# Pseudomonas aeruginosa Imidazole glycerol phosphate synthase subunit HisH 1 (hisH1)

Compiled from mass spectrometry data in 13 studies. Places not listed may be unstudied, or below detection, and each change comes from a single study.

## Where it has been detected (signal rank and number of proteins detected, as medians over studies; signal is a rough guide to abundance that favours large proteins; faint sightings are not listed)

pellicle biofilm  rank 290 of 1800 (1 study)
cultured cells  rank 980 of 2800 (12 studies, middle half 850 to 1400)
cultured cells (Pseudomonas aeruginosa with Pseudomonas phage phiKZ)  rank 1100 of 3000 (2 studies, 760 to 1500)
intracellular in epithelial cells (Pseudomonas aeruginosa with Homo sapiens)  rank 1400 of 4200 (1 study)

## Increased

Pseudomonas aeruginosa cultured in LB medium to early stationary phase; oxaborole-resistant mutant 5 vs wild type: 1.5x (n=4)
Pseudomonas aeruginosa cultured in LB medium to early stationary phase; oxaborole-resistant mutant 7 vs wild type: 1.5x (n=4)
Pseudomonas aeruginosa cultured in LB medium to early stationary phase; oxaborole-resistant mutant 11 vs wild type: 1.6x (n=4)
Pseudomonas aeruginosa UCBPP-PA14 cells in MOPS minimal medium; nutrient-replete growth vs 48 h nitrogen starvation: 2.2x (n=4)

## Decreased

Pseudomonas aeruginosa clinical isolate LESB58 grown in cation-adjusted Mueller-Hinton broth; carbenicillin (4 h) vs untreated 4 h control: 2.3x (n=4)